**Mus musculus Rubcn (Run domain Beclin-1-interacting and cysteine-rich domain-containing protein)**

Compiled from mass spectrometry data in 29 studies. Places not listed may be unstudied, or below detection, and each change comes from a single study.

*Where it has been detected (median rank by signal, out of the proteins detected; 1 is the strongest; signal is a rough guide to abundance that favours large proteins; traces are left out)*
- late 1-cell embryo — no. 1500 of 5200 (2 studies, 1100 to 1900)
- late 2-cell embryo — no. 1700 of 5200 (2 studies, 1300 to 2100)
- MII oocytes — no. 1800 of 5200 (2 studies, 1200 to 2400)
- 1-cell embryo — no. 1400 of 2500 (1 study)
- oocytes and preimplantation embryos — no. 1600 of 2600 (1 study)
- pericytes — no. 2500 of 5000 (1 study)
- B cells — no. 3100 of 6800 (2 studies, 2900 to 3400)
- spleen B cells — no. 3100 of 5900 (2 studies)
- activated B cells — no. 3800 of 7800 (2 studies, 3600 to 4000)
- marginal zone B cells — no. 3300 of 4900 (1 study)
- splenic marginal zone B cells — no. 3300 of 4900 (1 study)
- bone marrow-derived macrophages — no. 4800 of 7800 (3 studies, 2200 to 5700)
- MH22a cells — no. 4400 of 6300 (1 study)
- spleen — no. 5500 of 8300 (1 study)

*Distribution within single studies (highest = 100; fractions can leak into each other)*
- late 1-cell embryo 100, MII oocytes 87, late 2-cell embryo 74, 8-cell embryo 69, down to blastocyst 34

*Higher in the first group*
- bone marrow-derived macrophages from mice; LPS (6 h) vs untreated, wild type: 20x (n=3)
- bone marrow-derived macrophages from mice; LPS (24 h) vs untreated, wild type: 25x (n=3)
- bone marrow-derived macrophages from mice; LPS (48 h) vs untreated, wild type: 23x (n=3)
- CD8+ T cells from wild-type mice; CD3/CD28 stimulation for 48 h vs not stimulated, Foxk1 knockout: 1.8x (n=4)
- quiescent primary lung fibroblasts from mice, grown to confluence in culture; 450 mOsm/l medium vs 350 mOsm/l control, both at 37 °C: 1.5x (n=2)
- RAW264.7-Dox-Cas9 mouse macrophage cells with Cas9 induced by doxycycline; Psmb7 knockout vs ROSA control knockout, both stimulated with LPS: 1.9x (n=3)
- spleen of C57BL/6J mice; 4 weeks vs 1 week of age: 3.6x (n=10)

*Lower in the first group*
- primary B cells from mouse lymph nodes; activated vs naive: 4.2x (n=3)
- CD19+ B cells sorted from lymph nodes of adult C57BL/6 mice; LPS and IL-4 (24 h) vs naive: 1.8x (n=3)
- B cells purified from lymph nodes of adult C57BL/6 mice; anti-IgM (40 h) vs naive: 4.7x (n=3)
- B cells purified from lymph nodes of adult C57BL/6 mice; anti-IgM + anti-CD40 (40 h) vs naive: 4x (n=3)
- B cells purified from lymph nodes of adult C57BL/6 mice; anti-IgM + anti-CD40 + IL-4 (40 h) vs naive: 2.9x (n=3)
- B cells purified from lymph nodes of adult C57BL/6 mice; anti-IgM + IL-4 (40 h) vs naive: 2x (n=3)
- Lin-negative leukemia stem cells sorted from spleens of leukemic mice; Slc6a6 (TauT) knockout vs wild type: 1.6x (n=5)
- oocyte-like cells (mini-oocytes) induced in culture from mouse embryonic stem cells vs fully grown oocytes collected from ovaries of mice; 4F mini-oocytes (day 21) vs in vivo fully grown oocytes: quantified only in In vivo oocytes (n=3)
- oocyte-like cells (mini-oocytes) induced in culture from mouse embryonic stem cells vs fully grown oocytes collected from ovaries of mice; 8F mini-oocytes (day 21) vs in vivo fully grown oocytes: quantified only in In vivo oocytes (n=3)
- sorted male germ cells from mouse testis; zygotene vs leptotene spermatocytes: 1.8x (n=3)

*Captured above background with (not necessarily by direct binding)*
- anti-HA pull-downs from homozygous VPS35 D620N knock-in mouse embryonic fibroblasts; LysoTag lysosome IP vs mock IP: 4.6x (n=6)
- anti-HA lysosome immunoprecipitates from mouse Neuro-2a neuroblastoma cells; TMEM192-3xHA anti-HA LysoIP vs untagged background, cells without human APOE: 6.7x (n=3)
- anti-HA lysosome immunoprecipitates from mouse Neuro-2a neuroblastoma cells; TMEM192-3xHA anti-HA LysoIP vs untagged background, cells expressing human APOE3: 16x (n=3)

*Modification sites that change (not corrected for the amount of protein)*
- S198 phosphorylation (Q80U62): 3T3-L1 adipocytes differentiated in culture from fibroblasts; BCNU and auranofin (2 h) vs untreated, both stimulated with insulin: 1.6x lower (n=4)
- S370 phosphorylation (Q80U62): mouse 3T3-L1 adipocytes differentiated in culture; insulin (100 nM, 10 min) vs no insulin, in control cells: 2.9x higher (n=6)
- S370 phosphorylation (Q80U62): ULK1/ULK2 double knockout mouse embryonic fibroblasts; HBSS starvation (1 h) vs fed DMEM, in ULK1-re-expressing cells: 2.6x lower (n=5)
- S390 phosphorylation (Q80U62): mouse Ba/F3 pro-B cells expressing JAK2; JAK2 V617F vs wild-type JAK2, both untreated: 1.5x lower (n=4)
- S390 phosphorylation (Q80U62): ULK1/ULK2 double knockout mouse embryonic fibroblasts; HBSS starvation (1 h) vs fed DMEM, in ULK1-re-expressing cells: 1.6x lower (n=5)
- S412 phosphorylation (Q80U62): mouse 3T3-L1 adipocytes differentiated in culture; chronic insulin vs untreated, both insulin-stimulated: 1.7x higher (n=4)
- S412 phosphorylation (Q80U62): mouse 3T3-L1 adipocytes differentiated in culture; antimycin A vs untreated, both insulin-stimulated: 1.6x higher (n=4)
- S412 phosphorylation (Q80U62): ULK1/ULK2 double knockout mouse embryonic fibroblasts; HBSS starvation (1 h) vs fed DMEM, in ULK1-re-expressing cells: 1.6x lower (n=5)
- S412 phosphorylation (Q80U62): mouse NMuMG mammary epithelial cells stably expressing the indicated construct; Fgfr2 lacking exon 18 overexpression vs GFP: 2.2x lower (n=4)